Title: FLUCTUATING-LIGHT-ACCLIMATION protein 1, chloroplastic (FLAP1), Arabidopsis thaliana [Q8RWI0]

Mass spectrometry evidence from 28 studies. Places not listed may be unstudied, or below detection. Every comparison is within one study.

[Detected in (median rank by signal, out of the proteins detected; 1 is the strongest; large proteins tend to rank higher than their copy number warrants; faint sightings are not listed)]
rosette [rank 1300 of 4600 (2 studies, 1300 to 1400)]
leaf [rank 1300 of 3400 (4 studies, 120 to 2500)]
shoot [rank 1600 of 4400 (5 studies, 830 to 2600)]
seedling [rank 1900 of 4700 (11 studies, middle half 1400 to 3100)]
seedling (Arabidopsis thaliana with Actinacidiphila bryophytorum) [rank 1400 of 2400 (1 study)]
seedling (Arabidopsis thaliana with Actinacidiphila cocklensis) [rank 1400 of 2400 (1 study)]
whole plant [rank 2100 of 4600 (3 studies, 35 to 2400)]
root [rank 4800 of 7300 (2 studies, 4100 to 5500)]

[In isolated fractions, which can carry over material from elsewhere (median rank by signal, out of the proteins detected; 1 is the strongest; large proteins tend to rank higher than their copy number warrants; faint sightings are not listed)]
shoot, thylakoids [rank 320 of 2600 (1 study)]
leaf, thylakoid membranes [rank 460 of 2000 (1 study)]

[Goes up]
iron deficiency vs control [rosette leaves of hydroponically grown Arabidopsis thaliana Col-0 plants]: 5.2x (n=4)
clpc1 mutant vs wild type [seedlings of Arabidopsis thaliana Col-0]: 1.7x (n=3)
72 h white light vs 0 h (etiolated) [whole seedlings of Arabidopsis thaliana Col-0 grown 3 days in the dark]: 2x (n=3)
96 h white light vs 0 h (etiolated) [whole seedlings of Arabidopsis thaliana Col-0 grown 3 days in the dark]: 2.1x (n=3)

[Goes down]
lincomycin vs untreated, in Col-0 [6-day-old Arabidopsis thaliana Col-0 seedlings]: quantified only in Col-0 control (n=3)

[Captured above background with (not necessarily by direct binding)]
YFP-PAD4 pull-down vs YFP alone [GFP-trap pull-downs from rosette leaves of Arabidopsis thaliana 6 h after Pf0-1 avrRps4 infiltration]: quantified only in PAD4 WT (n=4)
SAG101-YFP pull-down vs YFP alone [GFP-trap pull-downs from rosette leaves of Arabidopsis thaliana 6 h after Pf0-1 avrRps4 infiltration]: quantified only in SAG101 WT (n=4)
ACINUS ΔRSB-TurboID pull-down vs YFP-TurboID control [streptavidin pull-downs from biotin-treated Arabidopsis thaliana seedlings expressing TurboID fusions]: quantified only in ACINUS ΔRSB-TD (n=3)
RSB-TurboID pull-down vs YFP-TurboID control [streptavidin pull-downs from biotin-treated Arabidopsis thaliana seedlings expressing TurboID fusions]: quantified only in RSB-TD (n=3)